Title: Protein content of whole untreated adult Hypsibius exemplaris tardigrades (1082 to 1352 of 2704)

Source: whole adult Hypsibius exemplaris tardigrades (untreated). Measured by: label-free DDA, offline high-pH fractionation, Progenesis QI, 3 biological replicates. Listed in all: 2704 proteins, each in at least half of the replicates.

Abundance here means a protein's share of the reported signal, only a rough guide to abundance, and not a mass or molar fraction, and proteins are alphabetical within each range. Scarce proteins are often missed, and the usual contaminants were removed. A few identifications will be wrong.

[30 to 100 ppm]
Putative SPARC-related modular calcium-binding protein 1 (A0A0U3ABK6); Endoplasmic reticulum-Golgi intermediate compartment protein 1 (BV898_00065) [A0A1W0XEM9]; Signal peptidase complex catalytic subunit SEC11 (BV898_00070) [A0A1W0XEU8]; Eukaryotic peptide chain release factor subunit 1 (BV898_00088) [A0A1W0XEP4]; Ras-related protein Rab-3 (BV898_00103) [A0A1W0XEV8]; Dolichyl-diphosphooligosaccharide--protein glycotransferase (BV898_00115) [A0A1W0XES3]; Phosphoacetylglucosamine mutase (BV898_00176) [A0A1W0XEY6]; Collagen triple helix repeat protein (BV898_00199) [A0A1W0XFD8]; Peptidase M12A domain-containing protein (BV898_00200) [A0A1W0XFC7]; Endoplasmic reticulum transmembrane protein (BV898_00254) [A0A1W0XF78]; Fe2OG dioxygenase domain-containing protein (BV898_00305) [A0A1W0XFJ3]; Putative Sulfotransferase 1C4 (BV898_00328) [A0A1W0XFE6]; Seed maturation protein (BV898_00358) [A0A1W0XFI5]; Phenylalanine-4-hydroxylase (BV898_00404) [A0A1W0XDB1]; DHHA2 domain-containing protein (BV898_00424) [A0A1W0XDC9]; Protein SEC13 homolog (BV898_00444) [A0A1W0XDE9]; Putative phosphatidate phosphatase (BV898_00478) [A0A1W0XDI8]; Putative inositol monophosphatase 3 (BV898_00560) [A0A1W0XDS6]; Cytochrome P450 2U1 (BV898_00571) [A0A1W0XDS8]; Piwi-like protein 1 (BV898_00599) [A0A1W0XDX4]; Signal transducer and activator of transcription (BV898_00706) [A0A1W0XE75]; Small ubiquitin-related modifier (BV898_00738) [A0A1W0XEC1]; Cytochrome b-c1 complex subunit 7 (BV898_00780) [A0A1W0XC47]; 1,5-anhydro-D-fructose reductase (BV898_00787) [A0A1W0XC84]; ER membrane protein complex subunit 2 (BV898_00815) [A0A1W0XCP5]; Putative S-crystallin 3 (BV898_00828) [A0A1W0XCK0]; VWFC domain-containing protein (BV898_00839) [A0A1W0XCE0]; Phosphomannomutase (BV898_00870) [A0A1W0XD01].
Cytosol aminopeptidase (BV898_00909) [A0A1W0XD36]; Serine/threonine-protein phosphatase (BV898_00963) [A0A1W0XCS3]; Translation initiation factor eIF-2B subunit beta (BV898_01051) [A0A1W0XD20]; Conserved secreted protein (BV898_01091) [A0A1W0XD58]; NPCBM domain-containing protein (BV898_01092) [A0A1W0XD54]; Ras-related protein Rab-11A (BV898_01230) [A0A1W0XBZ3]; Transmembrane 9 superfamily member (BV898_01259) [A0A1W0XC32]; PepSY_like domain-containing protein (BV898_01322) [A0A1W0XB47]; CUB domain-containing protein (BV898_01326) [A0A1W0XB40]; Putative Eukaryotic translation initiation factor 4E (BV898_01335) [A0A1W0XB55]; Protein transport protein Sec24C (BV898_01362) [A0A1W0XBY5]; Synaptosomal-associated protein (BV898_01404) [A0A1W0XBK0]; SLT domain-containing protein (BV898_01448) [A0A1W0XC03]; Putative PDZ and LIM domain protein 3 (BV898_01455) [A0A1W0XBI0]; Acyl-CoA synthetase short-chain family member 3, mitochondrial (BV898_01629) [A0A1W0XAL1]; MFS_1_like domain-containing protein (BV898_01652) [A0A1W0XBA5]; Dymeclin (BV898_01660) [A0A1W0XB03]; H15 domain-containing protein (BV898_01670) [A0A1W0XB12]; Putative DNA-binding protein HEXBP (BV898_01706) [A0A1W0XAV4]; Anoctamin (BV898_01751) [A0A1W0XBJ7]; Protein unc-112 (BV898_01772) [A0A1W0X9L5]; Putative Monocarboxylate transporter 9 (BV898_01775) [A0A1W0XA90]; Putative Synaptophysin (BV898_01806) [A0A1W0X9P8]; Mesencephalic astrocyte-derived neurotrophic factor homolog (BV898_01844) [A0A1W0X9U6]; Putative Heterogeneous nuclear ribonucleoprotein D-like (BV898_01856) [A0A1W0X9W2]; Ubiquitin carboxyl-terminal hydrolase (BV898_01909) [A0A1W0XAE6]; Isoleucine--tRNA ligase, cytoplasmic (BV898_01921) [A0A1W0XA35]; Exosome complex component CSL4 (BV898_02218) [A0A1W0X8L2].
DnaJ-like protein subfamily B member 11 (BV898_02255) [A0A1W0X8Q7]; Polypeptide N-acetylgalactosaminyltransferase 11 (BV898_02269) [A0A1W0X9I6]; F-actin-capping protein subunit alpha (BV898_02275) [A0A1W0X8T0]; Uridine phosphorylase 2 (BV898_02362) [A0A1W0X7W8]; Non-specific serine/threonine protein kinase (BV898_02413) [A0A1W0X818]; Adenylate cyclase (BV898_02419) [A0A1W0X8T5]; Putative Glutaredoxin-related protein 5, mitochondrial (BV898_02525) [A0A1W0X8U6]; Putative Pyruvate dehydrogenase protein X component, mitochondrial (BV898_02562) [A0A1W0X7T5]; LysM domain-containing protein (BV898_02577) [A0A1W0X7C6]; Glycosyltransferase 25 family member (BV898_02675) [A0A1W0X7M6]; Adenylate kinase (BV898_02719) [A0A1W0X6W7]; Cystathionine beta-synthase (BV898_02741) [A0A1W0X7Q8]; Myosin-VIIa (BV898_02767) [A0A1W0X7G6]; Calcium-activated potassium channel subunit alpha-1 (BV898_02774) [A0A1W0X719]; Cyanate hydratase (BV898_02798) [A0A1W0X7W5]; LysM domain-containing protein (BV898_02815) [A0A1W0X749]; Putative WW domain-binding protein 2 (BV898_02905) [A0A1W0X7E3]; Putative RNA-binding protein squid (BV898_02949) [A0A1W0X6N3]; Cytochrome P450 2U1 (BV898_03088) [A0A1W0X6P7]; Putative Microsomal glutathione S-transferase 2 (BV898_03102) [A0A1W0X6M8]; Carboxypeptidase (BV898_03125) [A0A1W0X6C6]; Xanthine dehydrogenase (BV898_03141) [A0A1W0X6A3]; UDP-glucuronosyltransferase (BV898_03179) [A0A1W0X5W7]; Putative Transmembrane protease serine 6 (BV898_03218) [A0A1W0X634]; Putative Leucine-rich repeat-containing protein 15 (BV898_03257) [A0A1W0X5R3]; Putative Syntaxin-12 (BV898_03340) [A0A1W0X698]; Putative Tubulin polymerization-promoting protein-like protein (BV898_03369) [A0A1W0X506]; Glucosylceramidase (BV898_03433) [A0A1W0X5A8].
Cloroperoxidase (BV898_03536) [A0A1W0X552]; Toll-interacting protein (BV898_03622) [A0A1W0X4M2]; Tumor susceptibility protein 101 (BV898_03688) [A0A1W0X549]; Alkaline phosphatase (BV898_03690) [A0A1W0X4S6]; Sec1 family domain-containing protein 1 (BV898_03743) [A0A1W0X494]; Putative OCIA domain-containing protein 1 (BV898_03781) [A0A1W0X4C6]; PB1 domain-containing protein (BV898_03836) [A0A1W0X4H0]; 3-hydroxyisobutyryl-CoA hydrolase, mitochondrial (BV898_03866) [A0A1W0X4S8]; Ribosome maturation protein SBDS (BV898_03981) [A0A1W0X3P2]; Hydroxysteroid dehydrogenase-like protein 2 (BV898_03987) [A0A1W0X3Y7]; Putative Prohormone-3 (BV898_04079) [A0A1W0X310]; Epidermal retinol dehydrogenase 2 (BV898_04120) [A0A1W0X2Y4]; Mitotic checkpoint protein BUB3 (BV898_04290) [A0A1W0X2N8]; Translocating chain-associated membrane protein 1 (BV898_04326) [A0A1W0X2R4]; Putative Folate receptor gamma (BV898_04462) [A0A1W0X2G5]; Aquaporin-10 (BV898_04475) [A0A1W0X272]; Integrin alpha-PS1 (BV898_04492) [A0A1W0X294]; FACT complex subunit (BV898_04499) [A0A1W0X2J8]; Glycine N-acyltransferase-like protein (BV898_04540) [A0A1W0X2I4]; Kelch-like ECH-associated protein 1 (BV898_04564) [A0A1W0X1K9]; Ras-related protein O-RAL (BV898_04624) [A0A1W0X1R0]; RRM domain-containing protein (BV898_04648) [A0A1W0X1Z0]; Peptidase M20 domain-containing protein 2 (BV898_04653) [A0A1W0X1S8]; Putative Prostaglandin F synthase (BV898_04657) [A0A1W0X2A1]; Xaa-Pro dipeptidase (BV898_04685) [A0A1W0X233]; Putative PHD finger protein 14 (BV898_04691) [A0A1W0X1W6]; Membrane-associated guanylate kinase, WW and PDZ domain-containing protein 2 (BV898_04732) [A0A1W0X1B2]; Zinc finger CCCH domain-containing protein 15 (BV898_04772) [A0A1W0X1G2].
Uncharacterized protein (BV898_04803) [A0A1W0X1F8]; DUF2953 domain-containing protein (BV898_04821) [A0A1W0X1Q2]; Actin-related protein 2/3 complex subunit 4 (BV898_04823) [A0A1W0X1K8]; Urease (BV898_04826) [A0A1W0X1L3]; NADH dehydrogenase [ubiquinone] 1 beta subcomplex subunit 7 (BV898_04843) [A0A1W0X0R6]; WD repeat domain phosphoinositide-interacting protein 2 (BV898_04901) [A0A0U3BL33]; Putative Far upstream element-binding protein 3 (BV898_04909) [A0A1W0X0X6]; Protein argonaute-1 (BV898_04923) [A0A1W0X1J1]; Nucleolar GTP-binding protein 1 (BV898_04938) [A0A1W0X157]; Dpy-30 domain-containing protein (BV898_04967) [A0A1W0X145]; L-fuconate dehydratase (BV898_04990) [A0A1W0X0G0]; Putative Ganglioside-induced differentiation-associated protein 1 (BV898_05003) [A0A1W0X0H5]; Putative Nuclear pore complex protein Nup155 (BV898_05031) [A0A1W0X0F7]; Acylamino-acid-releasing enzyme (BV898_05092) [A0A1W0X0K8]; FMN_red domain-containing protein (BV898_05122) [A0A1W0X0N8]; Epimerase domain-containing protein (BV898_05482) [A0A1W0WYZ9]; Putative Nucleolar and coiled-body phosphoprotein 1 (BV898_05605) [A0A1W0WYT1]; Very-long-chain 3-oxoacyl-CoA reductase (BV898_05738) [A0A1W0WYB4]; Cubilin (BV898_05892) [A0A1W0WY34]; Secreted protein (BV898_06007) [A0A1W0WXV4]; V-type proton ATPase subunit a (BV898_06083) [A0A1W0WXD4]; Phosphatidylinositol transfer protein alpha isoform (BV898_06117) [A0A1W0WXD0]; Putative Sulfotransferase family cytosolic 1B member 1 (BV898_06159) [A0A1W0WXF2]; DUF4419 domain-containing protein (BV898_06497) [A0A1W0WWD0]; Mitochondrial 2-oxoglutarate/malate carrier protein (BV898_06584) [A0A1W0WVW3]; Putative Vesicle-associated membrane protein 2 (BV898_06614) [A0A1W0WVZ3]; BED-type domain-containing protein (BV898_06678) [A0A1W0WVM9]; Oligopeptidase A (BV898_06706) [A0A1W0WVQ9].
Putative Atrial natriuretic peptide-converting enzyme (BV898_06718) [A0A1W0WVQ1]; Putative Myotrophin (BV898_06773) [A0A1W0WVB4]; Endo/exonuclease/phosphatase domain-containing protein (BV898_06870) [A0A1W0WUY5]; Golgi reassembly-stacking protein 2 (BV898_06953) [A0A1W0WV61]; Guanylate cyclase (BV898_07007) [A0A1W0WUQ8]; Transmembrane protein (BV898_07032) [A0A1W0WUZ6]; Dehydrogenase/reductase SDR family member 11 (BV898_07062) [A0A1W0WUC8]; Rho GTPase-activating protein 44 (BV898_07066) [A0A1W0WUC2]; Beta-galactosidase-1-like protein 2 (BV898_07073) [A0A1W0WUD9]; Adenylosuccinate lyase (BV898_07126) [A0A1W0WUP6]; PP28 domain-containing protein (BV898_07132) [A0A1W0WUJ1]; Lipopolysaccharide-responsive and beige-like anchor protein (BV898_07190) [A0A1W0WU82]; Neurobeachin (BV898_07192) [A0A1W0WU80]; Putative Histidine triad nucleotide-binding protein 2, mitochondrial (BV898_07243) [A0A1W0WTT5]; Peptidase S1 domain-containing protein (BV898_07371) [A0A1W0WTL8]; Putative Mesoderm induction early response protein 1 (BV898_07410) [A0A1W0WTP8]; Calcineurin B-like proteinous protein 1 (BV898_07498) [A0A1W0WTF6]; CRIB domain-containing protein (BV898_07516) [A0A1W0WTM7]; Putative Sulfotransferase family cytosolic 1B member 1 (BV898_07554) [A0A1W0WT27]; Deltameth_res domain-containing protein (BV898_07562) [A0A1W0WT31]; Putative Testicular acid phosphatase-like protein (BV898_07598) [A0A1W0WT86]; Actin-related protein 2/3 complex subunit 5 (BV898_07696) [A0A1W0WT26]; Adenylate kinase isoenzyme 1 (BV898_07697) [A0A1W0WSY1]; SHSP domain-containing protein (BV898_07709) [A0A1W0WSE5]; Putative Ovochymase-2 (BV898_07766) [A0A1W0WSK2]; NADH dehydrogenase [ubiquinone] 1 alpha subcomplex subunit 6 (BV898_07834) [A0A1W0WSD8]; Mannosyl-oligosaccharide glucosidase (BV898_07838) [A0A1W0WSB4]; Heterogeneous nuclear ribonucleoprotein A1, A2/B1-like protein (BV898_08002) [A0A1W0WRN1].
Putative Retinol dehydrogenase 13 (BV898_08042) [A0A1W0WRY6]; Hsp90 chaperone protein kinase-targeting subunit (BV898_08138) [A0A1W0WRN7]; Chitin-binding type-2 domain-containing protein (BV898_08167) [A0A1W0WR89]; Signal recognition particle subunit SRP72 (BV898_08173) [A0A1W0WR84]; Chitin-binding type-2 domain-containing protein (BV898_08183) [A0A1W0WR93]; Ras-related protein Rab-5B (BV898_08193) [A0A1W0WRA5]; Putative TLR4 interactor with leucine rich repeats (BV898_08204) [A0A1W0WRE7]; Putative Low-density lipoprotein receptor-related protein 2 (BV898_08229) [A0A1W0WRG9]; Transducin beta-like protein 2 (BV898_08431) [A0A1W0WQL4]; Putative Eukaryotic translation initiation factor 4H (BV898_08463) [A0A1W0WQR9]; GTP-binding protein 128up (BV898_08464) [A0A1W0WQU8]; Multidrug resistance-associated protein 1 (BV898_08508) [A0A1W0WQC7]; PQQ-binding-like beta-propeller repeat protein (BV898_08586) [A0A1W0WQB6]; Alpha-L-fucosidase (BV898_08595) [A0A1W0WQ65]; Putative Cytosine deaminase (BV898_08605) [A0A1W0WQ74]; Peroxiredoxin-2 (BV898_08668) [A0A1W0WPY3]; Influenza virus NS1A-binding protein-like protein (BV898_08765) [A0A1W0WPW7]; Putative MAM and LDL-receptor class A domain-containing protein 1 (BV898_08772) [A0A1W0WPR4]; Cathepsin L (BV898_08786) [A0A1W0WPF9]; Putative Calbindin-32 (BV898_08890) [A0A1W0WPF0]; Charged multivesicular body protein 5 (BV898_08943) [A0A1W0WP58]; Putative Cysteine-rich secretory protein 3 (BV898_09006) [A0A1W0WNP2]; Phage tail protein (BV898_09042) [A0A1W0WNS8]; Small nuclear ribonucleoprotein Sm D1 (BV898_09058) [A0A1W0WP11]; Translation initiation factor eIF-2B subunit gamma (BV898_09131) [A0A1W0WNK0]; Dehydrogenase/reductase SDR family member 11 (BV898_09162) [A0A1W0WNN4]; Cytochrome P450 2J6 (BV898_09227) [A0A1W0WNG1]; Putative Gamma-soluble NSF attachment protein (BV898_09261) [A0A1W0WMZ8].
Mitochondrial pyruvate carrier (BV898_09292) [A0A1W0WN68]; Alpha-mannosidase (BV898_09369) [A0A1W0WMT5]; Alpha-L-fucosidase (BV898_09433) [A0A1W0WMN9]; Serine/threonine-protein kinase VRK1 (BV898_09435) [A0A1W0WMK7]; Purine nucleoside phosphorylase (BV898_09516) [A0A1W0WMD5]; Late embryogenesis abundant protein D-29-like (BV898_09753) [A0A1W0WLN8]; Clathrin light chain (BV898_09879) [A0A1W0WL71]; Nodal modulator 3 (BV898_09943) [A0A1W0WKX5]; Calcium-activated potassium channel subunit alpha-1 (BV898_09945) [A0A1W0WKV5]; UDP-glucuronosyltransferase (BV898_10036) [A0A1W0WKY5]; RRM domain-containing protein (BV898_10066) [A0A1W0WKS7]; Putative ergosterol biosynthetic protein 28 (BV898_10086) [A0A1W0WKU9]; 1-phosphatidylinositol 4,5-bisphosphate phosphodiesterase (BV898_10112) [A0A1W0WKH8]; Alanine--glyoxylate aminotransferase 2, mitochondrial (BV898_10140) [A0A1W0WKL4]; Putative Dynactin subunit 2 (BV898_10335) [A0A1W0WJR5]; AP-1 complex subunit mu-1 (BV898_10369) [A0A1W0WK07]; Exportin-2 (BV898_10641) [A0A1W0WIY7]; Ras-related protein Rab-18-B (BV898_10644) [A0A1W0WIY0]; Vesicle-trafficking protein SEC22b (BV898_10738) [A0A1W0WIR3]; AP-3 complex subunit beta (BV898_10739) [A0A1W0WIV8]; Putative Tumor suppressor p53-binding protein 1 (BV898_10977) [A0A1W0WHZ0]; Cdc42-like protein (BV898_11039) [A0A1W0WHW3]; Putative family 31 glucosidase KIAA1161 (BV898_11253) [A0A1W0WH76]; Glucosamine-6-phosphate isomerase (BV898_11275) [A0A1W0WH75]; Glutaminase (BV898_11406) [A0A1W0WGV6]; Acylpyruvase FAHD1, mitochondrial (BV898_11415) [A0A1W0WGW4]; Putative Serine/arginine-rich splicing factor 1 (BV898_11527) [A0A1W0WGG6]; Late embryogenesis abundant protein D-29 (BV898_11612) [A0A1W0WG19].
Putative Heterochromatin-associated protein MENT (BV898_11686) [A0A1W0WFZ1]; Putative Heterochromatin-associated protein MENT (BV898_11691) [A0A1W0WFZ3]; Calcium uptake protein 1, mitochondrial (BV898_12040) [A0A1W0WET9]; Putative Heterogeneous nuclear ribonucleoprotein H (BV898_12041) [A0A1W0WEU0]; Sorting nexin (BV898_12079) [A0A1W0WEP8]; Src substrate protein p85 (BV898_12122) [A0A1W0WEL9]; Asparagine synthetase [glutamine-hydrolyzing] (BV898_12129) [A0A1W0WEP1]; Putative Glutathione S-transferase 1 (BV898_12189) [A0A1W0WEE8]; Glutathione synthetase (BV898_12292) [A0A1W0WE22]; Carbonic anhydrase (BV898_12405) [A0A1W0WDT4]; Putative 28S rRNA (Cytosine(4447)-C(5))-methyltransferase (BV898_12458) [A0A1W0WDS9]; Apple domain-containing protein (BV898_12467) [A0A1W0WDI1]; Dimethylargininase (BV898_12523) [A0A1W0WDC2]; Mitochondrial import receptor subunit TOM40-like protein 1 (BV898_12550) [A0A1W0WDI7]; Succinate dehydrogenase [ubiquinone] iron-sulfur subunit, mitochondrial (BV898_12576) [A0A1W0WD63]; Superkiller viralicidic activity 2-like 2 (BV898_12587) [A0A1W0WD57]; Valine--tRNA ligase (BV898_12644) [A0A1W0WD05]; Chitinase-3-like protein 1 (BV898_12667) [A0A1W0WD88]; ERC protein 2 (BV898_12679) [A0A1W0WD58]; Putative acyl-CoA dehydrogenase 6 (BV898_12778) [A0A1W0WCR0]; Apoptosis-inducing factor 1, mitochondrial (BV898_12808) [A0A1W0WCS6]; 5.3 kDa protein (BV898_12865) [A0A1W0WCA9]; MAM domain-containing protein (BV898_12868) [A0A1W0WCE2]; Mitogen-activated protein kinase (BV898_12930) [A0A1W0WC65]; Growth hormone-inducible transmembrane protein (BV898_12949) [A0A1W0WCB5]; Splicing factor 3A subunit 1 (BV898_13104) [A0A1W0WBM9]; Putative Zeatin O-xylosyltransferase (BV898_13174) [A0A1W0WBI3]; Pantothenate kinase 1 (BV898_13176) [A0A1W0WBJ4].
Uncharacterized protein (BV898_13228) [A0A1W0WBF9]; Putative Hypoxanthine-guanine phosphoribosyltransferase (BV898_13267) [A0A1W0WBC3]; Mitochondrial ATPase inhibitor (BV898_13416) [A0A1W0WAR8]; Importin subunit alpha (BV898_13502) [A0A1W0WAP3]; Nudix hydrolase domain-containing protein (BV898_13538) [A0A1W0WAE5]; Fasciclin-1 (BV898_13623) [A0A1W0WA78]; Integrin-linked protein kinase-like protein pat-4 (BV898_13626) [A0A1W0WA34]; Phospholipase A-2-activating protein (BV898_13646) [A0A1W0WA62]; Developmentally-regulated GTP-binding protein 2 (BV898_13650) [A0A1W0WA59]; CAAX prenyl protease (BV898_13724) [A0A1W0W9Z8]; Elongator complex protein 1 (BV898_13894) [A0A1W0W9F3]; ZP domain-containing protein (BV898_13908) [A0A1W0W9D0]; Acyl carrier protein (BV898_13943) [A0A1W0W965]; small monomeric GTPase (BV898_13953) [A0A1W0W9B8]; Paraoxonase (BV898_13957) [A0A1W0W9D7]; Myosin heavy chain 95F (BV898_13978) [A0A1W0W926]; BV898_18082 [OWA53661]; Long-chain-fatty-acid--CoA ligase 5 (BV898_20131) [A0A1W0XDV5]; Signal recognition particle 54 kDa protein (SRP54) [A0A1W0W9L9].